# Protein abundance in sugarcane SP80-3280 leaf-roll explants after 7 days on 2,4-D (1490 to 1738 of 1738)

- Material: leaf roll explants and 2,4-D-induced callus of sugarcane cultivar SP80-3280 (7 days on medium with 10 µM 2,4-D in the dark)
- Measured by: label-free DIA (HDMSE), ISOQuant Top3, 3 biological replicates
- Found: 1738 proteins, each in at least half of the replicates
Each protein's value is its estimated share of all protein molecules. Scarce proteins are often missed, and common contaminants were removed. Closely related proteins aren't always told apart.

Sspon.08G0010980-1A (12-oxophytodienoate reductase 7): 110 ppm; Sspon.06G0012140-2D (UDP-glucose:2-hydroxyflavanone C-glucosyltransferase): 110 ppm; Sspon.02G0004240-1A (MFP1 attachment factor 1): 110 ppm; Sspon.05G0020530-1T (long chain acyl-CoA synthetase 8): 110 ppm; Sspon.02G0025520-1A (T-complex protein 1 subunit epsilon): 110 ppm; Sspon.04G0014420-2B (peroxidase P7-like): 110 ppm; Sspon.05G0000740-1A (protochlorophyllide reductase): 110 ppm; Sspon.02G0010390-1A (ankyrin repeat domain-containing protein 2A-like): 110 ppm; Sspon.08G0000910-1A (endochitinase A-like): 110 ppm; Sspon.02G0001870-2P (Protein transport protein SEC31 homolog B): 110 ppm; Sspon.05G0003430-1A (Anthocyanidin reductase): 110 ppm; Sspon.01G0020770-1P (Monothiol glutaredoxin-S11): 110 ppm; Sspon.06G0000530-1A (heat shock protein 90-5, chloroplastic-like): 110 ppm; Sspon.01G0054320-1C (1,2-dihydroxy-3-keto-5-methylthiopentene dioxygenase 1): 110 ppm; Sspon.07G0034300-1C (protein STRICTOSIDINE SYNTHASE-LIKE 3): 110 ppm; Sspon.03G0043020-1C (peroxidase 72-like): 110 ppm; Sspon.03G0006890-1A (ATP-dependent 6-phosphofructokinase 6-like): 110 ppm; Sspon.03G0042160-1C (SKP1-like protein 1): 110 ppm; Sspon.01G0013660-2B (monosaccharide-sensing protein 2-like): 110 ppm; Sspon.01G0047560-1B (electron transfer flavoprotein subunit alpha, mitochondrial): 100 ppm; Sspon.03G0038820-1C (villin-2): 100 ppm; Sspon.05G0009730-4D (betaine aldehyde dehydrogenase 1): 100 ppm; Sspon.02G0005260-1A (elongation factor 1-alpha): 100 ppm; Sspon.04G0003840-1A (dynamin-2A-like): 100 ppm; Sspon.07G0004670-2B (NAD(P)H dehydrogenase (quinone) FQR1-like): 100 ppm; Sspon.03G0009670-2C (aspartic proteinase oryzasin-1-like): 100 ppm; Sspon.07G0012950-4D (histidine--tRNA ligase, cytoplasmic): 100 ppm; Sspon.05G0008970-1A (plant intracellular Ras-group-related LRR protein 3-like): 100 ppm; Sspon.07G0011420-1A (NADP-dependent malic enzyme, chloroplastic): 100 ppm.
Sspon.05G0009290-3D (glycerophosphodiester phosphodiesterase GDPDL3): 100 ppm; Sspon.06G0000420-2B (Protein EXORDIUM-like 2): 100 ppm; Sspon.08G0015940-3D (GDP-mannose 4,6 dehydratase 1-like): 100 ppm; Sspon.02G0006060-2B (beta-amylase): 100 ppm; Sspon.07G0007390-2P (Putative patellin family protein): 100 ppm; Sspon.07G0010360-2B (ruBisCO large subunit-binding protein subunit alpha, chloroplastic): 100 ppm; Sspon.01G0045230-1B (tubulin beta-3 chain): 100 ppm; Sspon.08G0011360-4D (annexin D7): 100 ppm; Sspon.07G0003080-3C (Cyclin/Brf1-like TBP-binding protein): 100 ppm; Sspon.07G0011360-1P (Stem 28 kDa glycoprotein precursor): 100 ppm; Sspon.05G0008810-1A (isocitrate dehydrogenase): 100 ppm; Sspon.04G0029560-1B (bifunctional protein FolD 4, chloroplastic): 100 ppm; Sspon.01G0002150-2B (Aconitate hydratase 1): 100 ppm; Sspon.08G0019340-1B (probable GDP-L-fucose synthase 1): 100 ppm; Sspon.03G0015960-1A (Structure of recombinant cardosin B from Cynara cardunculus): 99 ppm; Sspon.05G0006180-1A (eukaryotic translation initiation factor-like): 99 ppm; Sspon.02G0037880-1B (26S proteasome non-ATPase regulatory subunit 9): 99 ppm; Sspon.06G0000390-3D (tRNA (cytosine(34)-C(5))-methyltransferase isoform X2): 98 ppm; Sspon.07G0002150-1A (dnaJ homolog subfamily B member 4-like): 98 ppm; Sspon.06G0017110-2C (patatin-like protein 1): 98 ppm; Sspon.07G0008410-1A (chitinase 2-like): 98 ppm; Sspon.01G0014180-1A (expansin 92): 97 ppm; Sspon.02G0006260-2D (Villin-4): 97 ppm; Sspon.04G0011700-1A (peroxidase 2-like): 97 ppm; Sspon.07G0034060-1P (Crystal structure of the Sorghum bicolor dhurrinase 1): 97 ppm; Sspon.07G0016910-1A (peroxidase 4): 97 ppm; Sspon.02G0043260-1B (probable aldo-keto reductase 3): 96 ppm; Sspon.06G0008230-1P (aspartate carbamoyltransferase, chloroplastic): 96 ppm; Sspon.02G0009020-4D (acyl carrier protein 2, chloroplastic-like): 96 ppm.
Sspon.04G0020320-1A (UTP--glucose-1-phosphate uridylyltransferase-like): 96 ppm; Sspon.05G0012370-1T (Chaperone protein ClpC1, chloroplastic): 95 ppm; Sspon.02G0033080-1B (Eukaryotic translation initiation factor 2 subunit beta): 95 ppm; Sspon.06G0016170-1A (GDP-mannose 3,5-epimerase 2): 95 ppm; Sspon.01G0038060-1B (hydroxyacylglutathione hydrolase cytoplasmic): 95 ppm; Sspon.01G0004730-3D (aspartyl protease 25): 94 ppm; Sspon.04G0008070-3C (Phenylalanine/tyrosine ammonia-lyase): 94 ppm; Sspon.02G0042610-1P (oxygen-evolving enhancer protein 2, chloroplastic): 94 ppm; Sspon.01G0056930-1C (putative 3,4-dihydroxy-2-butanone kinase): 94 ppm; Sspon.02G0002550-1A (H/ACA ribonucleoprotein complex subunit 4): 93 ppm; Sspon.01G0051980-1C (putative mediator of RNA polymerase II transcription subunit 37c): 93 ppm; Sspon.06G0001930-3D (phenylalanine--tRNA ligase beta subunit, cytoplasmic): 93 ppm; Sspon.01G0009690-1A (nuclear cap-binding protein subunit 1): 92 ppm; Sspon.08G0009020-3D (protein adenylyltransferase SelO-like): 92 ppm; Sspon.06G0007590-1T (glucose-1-phosphate adenylyltransferase small subunit, chloroplastic/amyloplastic): 92 ppm; Sspon.08G0004920-1A (plasma membrane ATPase 4-like isoform X1): 92 ppm; Sspon.04G0018460-1A (26S proteasome non-ATPase regulatory subunit 2 homolog A): 92 ppm; Sspon.08G0011640-1A (alpha/beta-Hydrolases superfamily protein): 91 ppm; Sspon.04G0006800-2B (tripeptidyl-peptidase 2): 91 ppm; Sspon.01G0023340-1T (protein Z): 91 ppm; Sspon.01G0040880-2C (probable glutathione S-transferase GSTU6): 90 ppm; Sspon.02G0008920-1A (Thioredoxin superfamily protein): 89 ppm; Sspon.06G0008030-1A (aspartyl protease family protein At5g10770-like): 89 ppm; Sspon.06G0012780-1A (RNA-binding (RRM/RBD/RNP motifs) family protein): 89 ppm; Sspon.04G0000940-2C (Trimeric LpxA-like enzyme): 89 ppm; Sspon.05G0022060-1B (Peroxidase 16): 89 ppm; Sspon.05G0006050-1A (Glutamate dehydrogenase 2, mitochondrial): 88 ppm; Sspon.04G0019650-1A (3-isopropylmalate dehydratase large subunit, chloroplastic): 88 ppm; Sspon.04G0028640-1B (porphobilinogen deaminase, chloroplastic): 88 ppm.
Sspon.05G0007390-2B (isocitrate dehydrogenase): 87 ppm; Sspon.01G0049940-1B (DEAD-box ATP-dependent RNA helicase 12): 87 ppm; Sspon.02G0013900-1A (aldehyde dehydrogenase family 7 member A1): 87 ppm; Sspon.05G0002590-2C (UDP-N-acetylglucosamine diphosphorylase 2): 86 ppm; Sspon.04G0015920-2B (Tubulin binding cofactor C domain-containing protein): 86 ppm; Sspon.03G0040520-1C (polyphenol oxidase, chloroplastic): 85 ppm; Sspon.05G0016210-1A (multiple organellar RNA editing factor 1, mitochondrial-like): 85 ppm; Sspon.01G0013330-2P (glutathione S-transferase U17): 84 ppm; Sspon.07G0016920-1A (peroxidase 4): 83 ppm; Sspon.04G0002180-1A (20 kDa chaperonin, chloroplastic-like): 82 ppm; Sspon.01G0022760-1A (chlorophyll a-b binding protein, chloroplastic): 82 ppm; Sspon.03G0009080-1A (Glutamate synthase 1): 81 ppm; Sspon.01G0062290-1D (DNA-directed RNA polymerases II, IV and V subunit 8B-like): 81 ppm; Sspon.06G0024090-1B (external alternative NAD(P)H-ubiquinone oxidoreductase B2, mitochondrial-like): 81 ppm; Sspon.03G0000280-2P (probable nucleolar protein 5-2): 80 ppm; Sspon.07G0011510-4D (Heat shock 70 kDa protein 14): 79 ppm; Sspon.06G0015230-1A (chalcone synthase 2): 78 ppm; Sspon.03G0042140-1C (SIT4 phosphatase-associated family protein): 78 ppm; Sspon.01G0006840-2B (dynamin-related protein 4C): 78 ppm; Sspon.03G0006750-2B (probable glutamate carboxypeptidase LAMP1): 78 ppm; Sspon.01G0046680-2D (Alba DNA/RNA-binding protein): 78 ppm; Sspon.03G0034520-1T (putative L-cysteine desulfhydrase 1): 77 ppm; Sspon.05G0010010-3C (aldose 1-epimerase): 77 ppm; Sspon.01G0030530-2D (DEAD-box ATP-dependent RNA helicase 37): 77 ppm; Sspon.05G0005760-2B (expansin-B15-like isoform X2): 77 ppm; Sspon.01G0004910-2D (Ras-related protein Rab11D): 76 ppm; Sspon.08G0021490-1B (asparagine synthetase [glutamine-hydrolyzing] 2): 76 ppm; Sspon.01G0010500-1A (peroxidase 2): 75 ppm; Sspon.02G0017410-1A (serine/threonine-protein phosphatase PP-X isozyme 2): 75 ppm.
Sspon.06G0003500-1A (ubiquitin family protein): 75 ppm; Sspon.08G0001430-2D (ras-related protein RABA3-like): 74 ppm; Sspon.03G0030530-2D (40S ribosomal protein SA-like): 74 ppm; Sspon.02G0035050-1B (chlorophyll a-b binding protein of LHCII type III, chloroplastic): 74 ppm; Sspon.04G0002530-2B (1-aminocyclopropane-1-carboxylate oxidase 1): 73 ppm; Sspon.01G0047020-1B (basic blue protein-like): 73 ppm; Sspon.03G0036650-1B (malic enzyme5): 73 ppm; Sspon.05G0007550-1P (2,3-dimethylmalate lyase-like): 72 ppm; Sspon.01G0039450-1B (branched-chain-amino-acid aminotransferase-like protein 1): 72 ppm; Sspon.08G0010330-1P (asparagine synthetase [glutamine-hydrolyzing] 2): 72 ppm; Sspon.08G0000050-1A (ATP-dependent zinc metalloprotease FTSH 2, chloroplastic): 71 ppm; Sspon.01G0007740-1A (probable inactive receptor kinase At1g48480): 71 ppm; Sspon.07G0002170-3C (Fasciclin-like arabinogalactan protein 13): 70 ppm; Sspon.08G0025750-1C (Glyceraldehyde-3-phosphate dehydrogenase GAPCP1 chloroplastic): 70 ppm; Sspon.04G0029260-2D (ADP-ribosylation factor-like): 70 ppm; Sspon.04G0009480-1A (ras-related protein Rab-2-B-like): 70 ppm; Sspon.02G0032530-2B (ATPase 11 plasma membrane-type-related): 70 ppm; Sspon.07G0015110-2B (glutamate decarboxylase 1-like): 70 ppm; Sspon.04G0015030-2B (aminopeptidase M1-A): 69 ppm; Sspon.04G0003840-4P (dynamin-2A isoform X1): 69 ppm; Sspon.08G0006670-1A (3-hydroxyisobutyryl-CoA hydrolase-like protein 3 mitochondrial): 68 ppm; Sspon.05G0021880-2D (Molybdopterin biosynthesis protein CNX1): 68 ppm; Sspon.03G0011060-3C (Integrase catalytic core): 67 ppm; Sspon.07G0000910-2B (hypothetical protein BDA96_09G201700): 67 ppm; Sspon.04G0008040-2P (phenylalanine ammonia-lyase): 66 ppm; Sspon.01G0045330-1B (subtilisin-like protease SBT1.7): 66 ppm; Sspon.06G0020870-2C (superoxide dismutase): 66 ppm; Sspon.06G0012140-1A (UDP-glucose:2-hydroxyflavanone C-glucosyltransferase): 65 ppm; Sspon.03G0026970-2C (S-formylglutathione hydrolase): 65 ppm.
Sspon.02G0040450-1B (prohibitin-2, mitochondrial-like): 65 ppm; Sspon.07G0008260-1A (pyruvate orthophosphate dikinase): 65 ppm; Sspon.07G0014120-1A (Long chain acyl-CoA synthetase 1): 65 ppm; Sspon.06G0029010-1C (2-hydroxyisoflavanone dehydratase): 65 ppm; Sspon.07G0016910-2B (peroxidase 4-like): 64 ppm; Sspon.08G0011650-1A (Dipeptidyl peptidase family member 6): 64 ppm; Sspon.01G0056850-1C (dynamin-related protein 1C): 64 ppm; Sspon.01G0017760-1A (putative serine/threonine-protein phosphatase PP2A-4 catalytic subunit): 63 ppm; Sspon.02G0044310-2C (purple acid phosphatase 2-like): 62 ppm; Sspon.03G0009670-1A (aspartic proteinase oryzasin-1-like): 62 ppm; Sspon.05G0018120-2C (dirigent protein 22-like): 62 ppm, detected in 2 of 3; Sspon.03G0001870-2D (probable methyltransferase PMT26): 61 ppm; Sspon.02G0010980-1A (probable glucan endo-1,3-beta-glucosidase A6): 61 ppm; Sspon.01G0009460-1A (Serine/arginine-rich-splicing factor SR34): 60 ppm; Sspon.07G0002040-2B (chlorophyll a-b binding protein M9, chloroplastic): 60 ppm; Sspon.03G0009210-1A (ubiquitin-conjugating enzyme E2 36): 59 ppm; Sspon.03G0031530-1B (casein kinase 1-like protein 2): 59 ppm; Sspon.06G0009190-2P (protein ECERIFERUM 26-like): 58 ppm; Sspon.01G0051400-1C (guanine-nucleotide-exchange protein): 58 ppm; Sspon.04G0021450-2P (inactive leucine-rich repeat receptor-like serine/threonine-protein kinase At1g60630): 58 ppm; Sspon.06G0006110-1A (HMG-Y-related protein A): 58 ppm; Sspon.05G0006590-2B (salutaridine reductase-like): 58 ppm; Sspon.07G0003280-1A (mitochondrial outer membrane protein porin 2-like): 57 ppm; Sspon.01G0061350-1P (Endoglucanase 10): 57 ppm; Sspon.06G0007740-1A (aminoaldehyde dehydrogenase 1b): 57 ppm; Sspon.05G0012830-1A (4-sulfomuconolactone hydrolase): 56 ppm; Sspon.03G0006720-1A (hexokinase-6): 56 ppm; Sspon.06G0013830-1A (Serine hydroxymethyltransferase 4): 56 ppm; Sspon.04G0016410-1A (cinnamyl alcohol dehydrogenase): 54 ppm.
Sspon.07G0012950-3C (Histidine--tRNA ligase, cytoplasmic): 53 ppm; Sspon.01G0006550-2D (26.7 kDa heat shock protein, chloroplastic): 53 ppm, detected in 2 of 3; Sspon.03G0015810-1A (heat shock cognate 70 kDa protein): 53 ppm; Sspon.01G0029890-1A (fasciclin-like arabinogalactan protein 16): 53 ppm; Sspon.08G0011020-1A (probable fructokinase-6, chloroplastic): 53 ppm; Sspon.02G0032190-2B (thaumatin-like protein): 52 ppm, detected in 2 of 3; Sspon.07G0007970-1A (tubulin beta-2 chain): 52 ppm; Sspon.01G0038130-1P (eukaryotic translation initiation factor 2 subunit beta): 52 ppm; Sspon.08G0006320-1A (phospholipase D alpha 2): 52 ppm; Sspon.01G0029600-2P (ferredoxin--NADP reductase, embryo isozyme, chloroplastic): 51 ppm; Sspon.02G0021520-3C (Putative pol polyprotein): 51 ppm; Sspon.02G0034090-1P (40S ribosomal protein S3-1): 51 ppm; Sspon.06G0009790-1A (putative aconitate hydratase, cytoplasmic): 50 ppm; Sspon.03G0015850-1A (S-adenosylmethionine synthase 3): 50 ppm; Sspon.02G0015060-1A (alpha,alpha-trehalose-phosphate synthase): 50 ppm; Sspon.03G0015810-2B (Heat shock 70 kDa protein 3): 50 ppm; Sspon.08G0007950-4D (protein DJ-1 homolog A): 48 ppm; Sspon.01G0019000-2B (3-ketoacyl-CoA thiolase 2, peroxisomal-like): 48 ppm; Sspon.02G0019880-2B (photosystem I reaction center subunit IV A): 48 ppm; Sspon.08G0009200-3C (peroxidase 1-like): 48 ppm; Sspon.07G0016410-1A (Photosynthetic NDH subunit of lumenal location 5, chloroplastic): 46 ppm; Sspon.01G0052330-1C (pyruvate decarboxylase 2): 46 ppm; Sspon.07G0033940-1C (fasciclin-like arabinogalactan protein 6): 45 ppm; Sspon.01G0047570-1B (Putative IQ calmodulin-binding and BAG domain containing family protein): 44 ppm; Sspon.06G0014650-3D (putative alpha-mannosidase): 44 ppm; Sspon.02G0023390-2P (60S ribosomal protein L4-1): 43 ppm; Sspon.01G0057700-1D (heat shock protein 70): 42 ppm; Sspon.07G0004060-1A (chaperone protein ClpB1): 42 ppm; Sspon.06G0015690-1A (Protein WVD2-like 4): 41 ppm.
Sspon.08G0016550-2P (probable aldo-keto reductase 2): 40 ppm; Sspon.05G0008360-3C (glucose-6-phosphate 1-dehydrogenase, cytoplasmic isoform-like): 39 ppm; Sspon.02G0032530-1A (ATPase 11, plasma membrane-type): 39 ppm; Sspon.07G0037760-1D (Argininosuccinate synthase, chloroplastic): 38 ppm; Sspon.06G0016210-2C (DJ-1 protein homolog E-like): 38 ppm; Sspon.02G0001040-1T (Peroxidase 42): 37 ppm; Sspon.05G0010500-1A (glutamate decarboxylase): 37 ppm; Sspon.06G0029640-1C (phosphoenolpyruvate carboxylase 2-like): 37 ppm; Sspon.07G0010420-1A (superoxide dismutase): 35 ppm; Sspon.05G0018310-3C (fructose-bisphosphate aldolase, chloroplastic): 35 ppm; Sspon.05G0018310-2B (fructose-bisphosphate aldolase, chloroplastic): 35 ppm; Sspon.06G0007920-2C (proteoglycan 4-like): 33 ppm, detected in 2 of 3; Sspon.04G0003230-1A (probable beta-D-xylosidase 7): 32 ppm; Sspon.02G0012400-2C (Heat shock protein 90-5, chloroplastic-like): 32 ppm; Sspon.08G0009190-4D (peroxidase 1-like): 31 ppm; Sspon.04G0022540-2D (pyrophosphate--fructose 6-phosphate 1-phosphotransferase subunit beta-like): 29 ppm; Sspon.02G0020140-1A (Granule-bound starch synthase 1b, chloroplastic/amyloplastic): 28 ppm; Sspon.04G0017720-3P (early nodulin-like protein 2): 28 ppm; Sspon.08G0012040-1A (lysM domain-containing GPI-anchored protein LYP6-like): 28 ppm; Sspon.06G0015640-1A (long chain acyl-CoA synthetase 2): 27 ppm, detected in 2 of 3; Sspon.03G0005860-2D (UDP-arabinopyranose mutase 1-like): 26 ppm; Sspon.01G0029110-1P (succinate dehydrogenase [ubiquinone] flavoprotein subunit, mitochondrial): 25 ppm; Sspon.01G0009450-2D (UDP-glucuronic acid decarboxylase 2): 24 ppm; Sspon.07G0018110-1A (probable chalcone--flavonone isomerase 3): 24 ppm; Sspon.02G0001010-2B (Peroxidase 68): 24 ppm; Sspon.03G0009080-2P (glutamate synthase 2): 23 ppm; Sspon.02G0009250-2B (endoglucanase 24): 23 ppm; Sspon.07G0004680-2C (probable indole-3-acetic acid-amido synthetase GH3.4): 22 ppm; Sspon.04G0014930-1P (elongation factor 1-gamma 3): 21 ppm.
Sspon.03G0019530-1P (alpha-xylosidase 1-like): 20 ppm; Sspon.07G0025120-1B (probable glucan 1,3-beta-glucosidase A isoform X1): 20 ppm; Sspon.04G0008060-1A (phenylalanine ammonia-lyase): 18 ppm; Sspon.07G0034200-1C (glucuronoxylan 4-O-methyltransferase 1): 18 ppm, detected in 2 of 3; Sspon.02G0002490-1A (peroxidase 2-like): 17 ppm; Sspon.02G0002640-1A (peroxidase 2-like): 17 ppm; Sspon.04G0008320-1A (RAN GTPase-activating protein 2): 16 ppm; Sspon.05G0029660-1B (Clathrin, heavy chain): 16 ppm; Sspon.02G0020990-1A (ras-related protein RABA2a-like): 16 ppm; Sspon.01G0005150-1A (inositol-3-phosphate synthase): 16 ppm, detected in 2 of 3; Sspon.01G0020780-1A (cinnamoyl-CoA reductase 1-like): 14 ppm, detected in 2 of 3; Sspon.02G0012330-1P (fasciclin-like arabinogalactan protein 1): 13 ppm, detected in 2 of 3; Sspon.04G0012140-4D (GDSL esterase/lipase): 13 ppm; Sspon.07G0013160-1A (sulfite oxidase-like): 12 ppm; Sspon.03G0009350-4D (ras-related protein RABA1f): 12 ppm; Sspon.04G0008380-3D (DExH-box ATP-dependent RNA helicase DExH17): 9.1 ppm; Sspon.07G0017570-1A (V-type proton ATPase subunit C): 6 ppm.